# D-erythrose 4-phosphate dehydrogenase (epd), Pseudomonas aeruginosa

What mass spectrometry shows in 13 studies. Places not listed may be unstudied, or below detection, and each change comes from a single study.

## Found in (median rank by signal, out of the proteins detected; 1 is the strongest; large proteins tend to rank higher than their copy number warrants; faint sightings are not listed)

* pellicle biofilm | #1000 of 1800 (1 study)
* cultured cells | #1400 of 3000 (11 studies, middle half 1200 to 1800)
* cultured cells (Pseudomonas aeruginosa with Pseudomonas phage WCHPA-P1) | #1700 of 3400 (1 study)
* cultured cells (Pseudomonas aeruginosa with Pseudomonas phage phiKZ) | #1600 of 3000 (2 studies, 1400 to 1800)
* intracellular in epithelial cells (Pseudomonas aeruginosa with Homo sapiens) | #2200 of 4200 (1 study)

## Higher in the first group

* nutrient-replete growth vs 48 h nitrogen starvation — Pseudomonas aeruginosa UCBPP-PA14 cells in MOPS minimal medium — 2.7x (n=4)